## TRIM29, Tripartite motif containing 29, Sus scrofa

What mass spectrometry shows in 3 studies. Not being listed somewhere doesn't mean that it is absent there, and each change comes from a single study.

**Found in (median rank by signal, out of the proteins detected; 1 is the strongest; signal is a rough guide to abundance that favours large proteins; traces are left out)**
  anterior pituitary cells — rank 1800 of 6400 (1 study)
  pituitary gland — rank 3100 of 6400 (1 study)
  pancreatic ductal organoids — rank 3500 of 8300 (1 study)